## Mouse lavage fluid metabolites four weeks after bleomycin lung injury compared with saline

Four weeks after intratracheal bleomycin, mouse lungs show established fibrosis with collagen deposition, while much of the early inflammation has subsided. Lavage fluid from male C57BL/6 mice given bleomycin or saline was compared by untargeted metabolomics.

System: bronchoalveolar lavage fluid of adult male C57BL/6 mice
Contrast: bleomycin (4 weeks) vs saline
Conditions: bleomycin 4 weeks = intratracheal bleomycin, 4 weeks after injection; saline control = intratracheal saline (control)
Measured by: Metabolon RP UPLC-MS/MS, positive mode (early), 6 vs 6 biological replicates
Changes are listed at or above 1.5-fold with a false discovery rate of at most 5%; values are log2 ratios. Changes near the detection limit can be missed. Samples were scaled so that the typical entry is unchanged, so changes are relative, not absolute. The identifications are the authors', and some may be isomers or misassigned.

Of 98 compounds tested, 6 were higher and 11 lower in “bleomycin 4 weeks” than in “saline control”.

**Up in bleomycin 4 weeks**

| compound | log2 ratio | consistent replicates |
| --- | --- | --- |
| Cystine | +1.7 | 6/6 |
| ADMA or SDMA | +1.2 | 5/5 |
| Deoxycytidine | +0.8 | 6/6 |
| Fructosyllysine | +0.7 | 6/6 |
| Ornithine | +0.7 | 6/6 |
| Pro-Hyp-Pro | +0.7 | 5/5 |

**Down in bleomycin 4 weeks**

| metabolite | log2 ratio | consistent replicates |
| --- | --- | --- |
| AMP | -3.2 | 5/5 |
| Spermine | -2.0 | 2/2 |
| CMP | -1.8 | 3/3 |
| Spermidine | -1.6 | 6/6 |
| Anserine | -1.4 | 6/6 |
| Trimethylamine N-oxide | -1.1 | 6/6 |
| Glycerophosphocholine | -1.1 | 6/6 |
| Glycerophosphoethanolamine | -1.1 | 6/6 |
| Phosphocholine | -1.0 | 6/6 |
| Cysteine | -1.0 | 6/6 |
| Creatine | -0.8 | 6/6 |

Fewer metabolites differ than at earlier times. Cystine, methylated arginine and Pro-Hyp-Pro rise; Pro-Hyp-Pro is a collagen-derived tripeptide, consistent with collagen turnover in fibrosis. AMP, the polyamines spermine and spermidine, and several choline metabolites are lower.